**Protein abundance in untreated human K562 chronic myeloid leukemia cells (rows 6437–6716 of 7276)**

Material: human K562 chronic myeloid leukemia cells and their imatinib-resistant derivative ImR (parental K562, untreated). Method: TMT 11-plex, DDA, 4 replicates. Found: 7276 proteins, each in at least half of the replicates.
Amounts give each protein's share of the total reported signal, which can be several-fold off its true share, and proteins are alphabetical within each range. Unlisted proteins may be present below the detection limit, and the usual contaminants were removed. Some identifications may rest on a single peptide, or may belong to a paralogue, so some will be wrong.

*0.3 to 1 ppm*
AASDH Beta-alanine-activating enzyme [Q4L235]
ABHD17B Alpha/beta hydrolase domain-containing protein 17B [Q5VST6]
ABRACL Costars family protein ABRACL [Q9P1F3]
ACTBL2 Beta-actin-like protein 2 [Q562R1]
ADGRG6 Adhesion G-protein coupled receptor G6 [Q86SQ4]
ADNP2 Activity-dependent neuroprotector homeobox protein 2 [Q6IQ32]
AKAP10 A-kinase anchor protein 10, mitochondrial [O43572]
AKR1B15 Aldo-keto reductase family 1 member B15 [C9JRZ8]
ALG13 UDP-N-acetylglucosamine transferase subunit ALG13 [Q9NP73]
ALMS1 Centrosome-associated protein ALMS1 [Q8TCU4]
ANKS6 Ankyrin repeat and SAM domain-containing protein 6 [Q68DC2]
AP3M2 AP-3 complex subunit mu-2 [P53677]
AP4B1 AP-4 complex subunit beta-1 [Q9Y6B7]
AP5M1 AP-5 complex subunit mu-1 [Q9H0R1]
ARG1 Arginase-1 [P05089]
ARL2BP ADP-ribosylation factor-like protein 2-binding protein [Q9Y2Y0]
ARRDC1 Arrestin domain-containing protein 1 [Q8N5I2]
ATF7 Cyclic AMP-dependent transcription factor ATF-7 [P17544]
ATG10 Ubiquitin-like-conjugating enzyme ATG10 [Q9H0Y0]
ATG12 Ubiquitin-like protein ATG12 [O94817]
ATN1 Atrophin-1 [P54259]
ATP1B2 Sodium/potassium-transporting ATPase subunit beta-2 [P14415]
ATP5ME ATP synthase F(0) complex subunit e, mitochondrial [P56385]
ATXN7L3 Ataxin-7-like protein 3 [Q14CW9]
B4GALT5 Beta-1,4-galactosyltransferase 5 [O43286]
BDH2 Dehydrogenase/reductase SDR family member 6 [Q9BUT1]
BICRA BRD4-interacting chromatin-remodeling complex-associated protein [Q9NZM4]
BMP1 Bone morphogenetic protein 1 [P13497]
BSCL2 Seipin [Q96G97]
C19orf53 Leydig cell tumor 10 kDa protein homolog [Q9UNZ5]
C8orf82 UPF0598 protein C8orf82 [Q6P1X6]
CAMKMT Calmodulin-lysine N-methyltransferase [Q7Z624]
CCDC138 Coiled-coil domain-containing protein 138 [Q96M89]
CCDC174 Coiled-coil domain-containing protein 174 [Q6PII3]
CCDC51 Mitochondrial potassium channel [Q96ER9]
CCSER2 Serine-rich coiled-coil domain-containing protein 2 [Q9H7U1]
CD226 CD226 antigen [Q15762]
CD99L2 CD99 antigen-like protein 2 [Q8TCZ2]
CDCA8 Borealin [Q53HL2]
CDH12 Cadherin-12 [P55289]
CENPL Centromere protein L [Q8N0S6]
CFAP410 Cilia- and flagella-associated protein 410 [O43822]
CFL2 Cofilin-2 [Q9Y281]
CHCHD10 Coiled-coil-helix-coiled-coil-helix domain-containing protein 10, mitochondrial [Q8WYQ3]
CHST13 Carbohydrate sulfotransferase 13 [Q8NET6]
CHSY1 Chondroitin sulfate synthase 1 [Q86X52]
CIB1 Calcium and integrin-binding protein 1 [Q99828]
CLK1 Dual specificity protein kinase CLK1 [P49759]
CNTRL Centriolin [Q7Z7A1]
COL11A1 Collagen alpha-1(XI) chain [P12107]
COL4A1 Collagen alpha-1(IV) chain [P02462]
COLEC10 Collectin-10 [Q9Y6Z7]
COMMD2 COMM domain-containing protein 2 [Q86X83]
COMMD6 COMM domain-containing protein 6 [Q7Z4G1]
COQ8B Atypical kinase COQ8B, mitochondrial [Q96D53]
COX7A2L Cytochrome c oxidase subunit 7A2-like, mitochondrial [O14548]
CPNE8 Copine-8 [Q86YQ8]
CTSV Cathepsin L2 [O60911]
CXorf38 Uncharacterized protein CXorf38 [Q8TB03]
CYBRD1 Plasma membrane ascorbate-dependent reductase CYBRD1 [Q53TN4]
CYREN Cell cycle regulator of non-homologous end joining [Q9BWK5]
DAAM1 Disheveled-associated activator of morphogenesis 1 [Q9Y4D1]
DCBLD2 Discoidin, CUB and LCCL domain-containing protein 2 [Q96PD2]
DCP1B mRNA-decapping enzyme 1B [Q8IZD4]
DENND6A Protein DENND6A [Q8IWF6]
DESI1 Desumoylating isopeptidase 1 [Q6ICB0]
DESI2 Deubiquitinase DESI2 [Q9BSY9]
DGKE Diacylglycerol kinase epsilon [P52429]
DIP2A Disco-interacting protein 2 homolog A [Q14689]
DNAJB14 DnaJ homolog subfamily B member 14 [Q8TBM8]
DNAJB5 DnaJ homolog subfamily B member 5 [O75953]
DTNA Dystrobrevin alpha [Q9Y4J8]
EGFL7 Epidermal growth factor-like protein 7 [Q9UHF1]
EHD3 EH domain-containing protein 3 [Q9NZN3]
EIF1 Eukaryotic translation initiation factor 1 [P41567]
ENTPD6 Ectonucleoside triphosphate diphosphohydrolase 6 [O75354]
ERCC8 DNA excision repair protein ERCC-8 [Q13216]
ERMARD Endoplasmic reticulum membrane-associated RNA degradation protein [Q5T6L9]
ETV3 ETS translocation variant 3 [P41162]
EXOC3L2 Exocyst complex component 3-like protein 2 [Q2M3D2]
F11 Coagulation factor XI [P03951]
FAM76A Protein FAM76A [Q8TAV0]
FBXL18 F-box/LRR-repeat protein 18 [Q96ME1]
FBXL19 F-box/LRR-repeat protein 19 [Q6PCT2]
FBXW2 F-box/WD repeat-containing protein 2 [Q9UKT8]
FCGR2C Low affinity immunoglobulin gamma Fc region receptor II-c [P31995]
FDX2 Ferredoxin-2, mitochondrial [Q6P4F2]
FNIP1 Folliculin-interacting protein 1 [Q8TF40]
FSD1 Fibronectin type III and SPRY domain-containing protein 1 [Q9BTV5]
GALNT10 Polypeptide N-acetylgalactosaminyltransferase 10 [Q86SR1]
GEMIN6 Gem-associated protein 6 [Q8WXD5]
GGNBP2 Gametogenetin-binding protein 2 [Q9H3C7]
GID8 Glucose-induced degradation protein 8 homolog [Q9NWU2]
GINS2 DNA replication complex GINS protein PSF2 [Q9Y248]
GNB3 Guanine nucleotide-binding protein G(I)/G(S)/G(T) subunit beta-3 [P16520]
HACE1 E3 ubiquitin-protein ligase HACE1 [Q8IYU2]
HDAC10 Polyamine deacetylase HDAC10 [Q969S8]
HMX3 Homeobox protein HMX3 [A6NHT5]
ICA1 Islet cell autoantigen 1 [Q05084]
IFI30 Gamma-interferon-inducible lysosomal thiol reductase [P13284]
IL27RA Interleukin-27 receptor subunit alpha [Q6UWB1]
INO80B INO80 complex subunit B [Q9C086]
IQCC IQ domain-containing protein C [Q4KMZ1]
ITFG1 T-cell immunomodulatory protein [Q8TB96]
ITGB1BP1 Integrin beta-1-binding protein 1 [O14713]
ITM2C Integral membrane protein 2C [Q9NQX7]
ITPRIP Inositol 1,4,5-trisphosphate receptor-interacting protein [Q8IWB1]
JADE2 E3 ubiquitin-protein ligase Jade-2 [Q9NQC1]
JMY Junction-mediating and -regulatory protein [Q8N9B5]
KANSL2 KAT8 regulatory NSL complex subunit 2 [Q9H9L4]
KCNK5 Potassium channel subfamily K member 5 [O95279]
KDM4C Lysine-specific demethylase 4C [Q9H3R0]
KIF7 Kinesin-like protein KIF7 [Q2M1P5]
KISS1R KiSS-1 receptor [Q969F8]
KMT5C Histone-lysine N-methyltransferase KMT5C [Q86Y97]
KXD1 KxDL motif-containing protein 1 [Q9BQD3]
LAPTM5 Lysosomal-associated transmembrane protein 5 [Q13571]
LHPP Phospholysine phosphohistidine inorganic pyrophosphate phosphatase [Q9H008]
LMAN2L VIP36-like protein [Q9H0V9]
LRRC57 Leucine-rich repeat-containing protein 57 [Q8N9N7]
LRRC8B Volume-regulated anion channel subunit LRRC8B [Q6P9F7]
LSM11 U7 snRNA-associated Sm-like protein LSm11 [P83369]
LTBR Tumor necrosis factor receptor superfamily member 3 [P36941]
MAD2L1BP MAD2L1-binding protein [Q15013]
MAGEA2 Melanoma-associated antigen 2 [P43356]
MAGEB10 Melanoma-associated antigen B10 [Q96LZ2]
MAGI3 Membrane-associated guanylate kinase, WW and PDZ domain-containing protein 3 [Q5TCQ9]
MALSU1 Mitochondrial assembly of ribosomal large subunit protein 1 [Q96EH3]
MAML2 Mastermind-like protein 2 [Q8IZL2]
MARCHF6 E3 ubiquitin-protein ligase MARCHF6 [O60337]
MARCHF7 E3 ubiquitin-protein ligase MARCHF7 [Q9H992]
MCL1 Induced myeloid leukemia cell differentiation protein Mcl-1 [Q07820]
MEF2D Myocyte-specific enhancer factor 2D [Q14814]
MEIS1 Homeobox protein Meis1 [O00470]
METTL8 tRNA N(3)-cytidine methyltransferase METTL8, mitochondrial [Q9H825]
MITD1 MIT domain-containing protein 1 [Q8WV92]
MOCS1 Molybdenum cofactor biosynthesis protein 1 [Q9NZB8]
MPPE1 Metallophosphoesterase 1 [Q53F39]
MRPS10 Small ribosomal subunit protein uS10m [P82664]
MRPS6 Small ribosomal subunit protein bS6m [P82932]
MRTFA Myocardin-related transcription factor A [Q969V6]
MTCL1 Microtubule cross-linking factor 1 [Q9Y4B5]
MTFMT Methionyl-tRNA formyltransferase, mitochondrial [Q96DP5]
MTFP1 Mitochondrial fission process protein 1 [Q9UDX5]
MTFR1 Mitochondrial fission regulator 1 [Q15390]
MTHFSD Methenyltetrahydrofolate synthase domain-containing protein [Q2M296]
MTIF3 Translation initiation factor IF-3, mitochondrial [Q9H2K0]
MTRF1L Peptide chain release factor 1-like, mitochondrial [Q9UGC7]
MUC1 Mucin-1 [P15941]
NAA20 N-alpha-acetyltransferase 20 [P61599]
NAT9 Alpha/beta-tubulin-N-acetyltransferase 9 [Q9BTE0]
NCOA3 Nuclear receptor coactivator 3 [Q9Y6Q9]
NDFIP2 NEDD4 family-interacting protein 2 [Q9NV92]
NDUFAF4 NADH dehydrogenase [ubiquinone] 1 alpha subcomplex assembly factor 4 [Q9P032]
NDUFB4 NADH dehydrogenase [ubiquinone] 1 beta subcomplex subunit 4 [O95168]
NHEJ1 Non-homologous end-joining factor 1 [Q9H9Q4]
NIPSNAP3B Protein NipSnap homolog 3B [Q9BS92]
NME6 Nucleoside diphosphate kinase 6 [O75414]
NUDT14 Uridine diphosphate glucose pyrophosphatase NUDT14 [O95848]
NUDT15 Nucleotide triphosphate diphosphatase NUDT15 [Q9NV35]
NUDT22 Uridine diphosphate glucose pyrophosphatase NUDT22 [Q9BRQ3]
NUDT6 Nucleoside diphosphate-linked moiety X motif 6 [P53370]
NUMBL Numb-like protein [Q9Y6R0]
OGDHL 2-oxoglutarate dehydrogenase-like, mitochondrial [Q9ULD0]
OLFML3 Olfactomedin-like protein 3 [Q9NRN5]
PAGR1 PAXIP1-associated glutamate-rich protein 1 [Q9BTK6]
PALM Paralemmin-1 [O75781]
PAM16 Mitochondrial import inner membrane translocase subunit TIM16 [Q9Y3D7]
PDF Peptide deformylase, mitochondrial [Q9HBH1]
PEX10 Peroxisome biogenesis factor 10 [O60683]
PGAM4 Probable phosphoglycerate mutase 4 [Q8N0Y7]
PHYKPL 5-phosphohydroxy-L-lysine phospho-lyase [Q8IUZ5]
PIGO GPI ethanolamine phosphate transferase 3, catalytic subunit [Q8TEQ8]
PLCL2 Inactive phospholipase C-like protein 2 [Q9UPR0]
PLEK Pleckstrin [P08567]
PLEKHG4 Puratrophin-1 [Q58EX7]
POLK DNA polymerase kappa [Q9UBT6]
POMT1 Protein O-mannosyl-transferase 1 [Q9Y6A1]
POP5 Ribonuclease P/MRP protein subunit POP5 [Q969H6]
PPCS Phosphopantothenate--cysteine ligase [Q9HAB8]
PPIP5K1 Inositol hexakisphosphate and diphosphoinositol-pentakisphosphate kinase 1 [Q6PFW1]
PPP1R21 Protein phosphatase 1 regulatory subunit 21 [Q6ZMI0]
PRDM1 PR domain zinc finger protein 1 [O75626]
PRKACB cAMP-dependent protein kinase catalytic subunit beta [P22694]
PTP4A2 Protein tyrosine phosphatase type IVA 2 [Q12974]
PTPMT1 Phosphatidylglycerophosphatase and protein-tyrosine phosphatase 1 [Q8WUK0]
PTRH1 Peptidyl-tRNA hydrolase [Q86Y79]
R3HCC1L Coiled-coil domain-containing protein R3HCC1L [Q7Z5L2]
RAB31 Ras-related protein Rab-31 [Q13636]
RAB33B Ras-related protein Rab-33B [Q9H082]
RAC3 Ras-related C3 botulinum toxin substrate 3 [P60763]
RAD51AP1 RAD51-associated protein 1 [Q96B01]
RALGPS2 Ras-specific guanine nucleotide-releasing factor RalGPS2 [Q86X27]
RBP5 Retinol-binding protein 5 [P82980]
RETREG2 Reticulophagy regulator 2 [Q8NC44]
RLIM E3 ubiquitin-protein ligase RLIM [Q9NVW2]
RNPEPL1 Aminopeptidase RNPEPL1 [Q9HAU8]
RWDD4 RWD domain-containing protein 4 [Q6NW29]
SELENOK Selenoprotein K [Q9Y6D0]
SEPTIN4 Septin-4 [O43236]
SERPINA4 Kallistatin [P29622]
SETD7 Histone-lysine N-methyltransferase SETD7 [Q8WTS6]
SGMS1 Phosphatidylcholine:ceramide cholinephosphotransferase 1 [Q86VZ5]
SHFL Shiftless antiviral inhibitor of ribosomal frameshifting protein [Q9NUL5]
SHPRH E3 ubiquitin-protein ligase SHPRH [Q149N8]
SIL1 Nucleotide exchange factor SIL1 [Q9H173]
SINHCAF SIN3-HDAC complex-associated factor [Q9NP50]
SLAMF6 SLAM family member 6 [Q96DU3]
SLC25A42 Mitochondrial coenzyme A transporter SLC25A42 [Q86VD7]
SLC29A2 Equilibrative nucleoside transporter 2 [Q14542]
SLC30A10 Calcium/manganese antiporter SLC30A10 [Q6XR72]
SLC35A1 CMP-sialic acid transporter [P78382]
SLC35E1 Solute carrier family 35 member E1 [Q96K37]
SLC50A1 Sugar transporter SWEET1 [Q9BRV3]
SMIM7 Small integral membrane protein 7 [Q9BQ49]
SNAP47 Synaptosomal-associated protein 47 [Q5SQN1]
SNRNP35 U11/U12 small nuclear ribonucleoprotein 35 kDa protein [Q16560]
SNX13 Sorting nexin-13 [Q9Y5W8]
SPARCL1 SPARC-like protein 1 [Q14515]
STC1 Stanniocalcin-1 [P52823]
STK10 Serine/threonine-protein kinase 10 [O94804]
STX8 Syntaxin-8 [Q9UNK0]
SULT1A1 Sulfotransferase 1A1 [P50225]
SUMF1 Formylglycine-generating enzyme [Q8NBK3]
SYF2 Pre-mRNA-splicing factor SYF2 [O95926]
SYS1 Protein SYS1 homolog [Q8N2H4]
TAB3 TGF-beta-activated kinase 1 and MAP3K7-binding protein 3 [Q8N5C8]
TAF12 Transcription initiation factor TFIID subunit 12 [Q16514]
TCEAL4 Transcription elongation factor A protein-like 4 [Q96EI5]
TCN1 Transcobalamin-1 [P20061]
TEPSIN AP-4 complex accessory subunit Tepsin [Q96N21]
TEX2 Testis-expressed protein 2 [Q8IWB9]
THAP11 THAP domain-containing protein 11 [Q96EK4]
TIMM9 Mitochondrial import inner membrane translocase subunit Tim9 [Q9Y5J7]
TMEM120A Transmembrane protein 120A [Q9BXJ8]
TMEM192 Transmembrane protein 192 [Q8IY95]
TMEM50A Transmembrane protein 50A [O95807]
TMEM94 Transmembrane protein 94 [Q12767]
TNC Tenascin [P24821]
TNFAIP8 Tumor necrosis factor alpha-induced protein 8 [O95379]
TNFSF9 Tumor necrosis factor ligand superfamily member 9 [P41273]
TNK2 Activated CDC42 kinase 1 [Q07912]
TNKS2 Poly [ADP-ribose] polymerase tankyrase-2 [Q9H2K2]
TNS1 Tensin-1 [Q9HBL0]
TOMM6 Mitochondrial import receptor subunit TOM6 homolog [Q96B49]
TOR2A Torsin-2A [Q5JU69]
TP53I3 Quinone oxidoreductase PIG3 [Q53FA7]
TPM4 Tropomyosin alpha-4 chain [P67936]
TPRA1 Transmembrane protein adipocyte-associated 1 [Q86W33]
TRAF7 E3 ubiquitin-protein ligase TRAF7 [Q6Q0C0]
TRDMT1 tRNA (cytosine(38)-C(5))-methyltransferase [O14717]
TRPT1 tRNA 2'-phosphotransferase 1 [Q86TN4]
TSEN15 tRNA-splicing endonuclease subunit Sen15 [Q8WW01]
TSPYL1 Testis-specific Y-encoded-like protein 1 [Q9H0U9]
TTC14 Tetratricopeptide repeat protein 14 [Q96N46]
TTYH2 Protein tweety homolog 2 [Q9BSA4]
UBE2F NEDD8-conjugating enzyme UBE2F [Q969M7]
UBXN10 UBX domain-containing protein 10 [Q96LJ8]
UFSP1 Ufm1-specific protease 1 [Q6NVU6]
UGT8 2-hydroxyacylsphingosine 1-beta-galactosyltransferase [Q16880]
UNG Uracil-DNA glycosylase [P13051]
UNK RING finger protein unkempt homolog [Q9C0B0]
USP54 Ubiquitin carboxyl-terminal hydrolase 54 [Q70EL1]
VPS13B Intermembrane lipid transfer protein VPS13B [Q7Z7G8]
VPS54 Vacuolar protein sorting-associated protein 54 [Q9P1Q0]
WDR13 WD repeat-containing protein 13 [Q9H1Z4]
WDSUB1 WD repeat, SAM and U-box domain-containing protein 1 [Q8N9V3]
ZBTB33 Transcriptional regulator Kaiso [Q86T24]
ZCCHC10 Zinc finger CCHC domain-containing protein 10 [Q8TBK6]
ZCCHC7 Zinc finger CCHC domain-containing protein 7 [Q8N3Z6]
ZFPL1 Zinc finger protein-like 1 [O95159]
ZNF217 Zinc finger protein 217 [O75362]
ZNF268 Zinc finger protein 268 [Q14587]
ZNF3 Zinc finger protein 3 [P17036]
ZNF316 Zinc finger protein 316 [A6NFI3]
ZNF417 Zinc finger protein 417 [Q8TAU3]
ZNF496 Zinc finger protein 496 [Q96IT1]
ZNF646 Zinc finger protein 646 [O15015]
ZNF669 Zinc finger protein 669 [Q96BR6]
ZNF721 Zinc finger protein 721 [Q8TF20]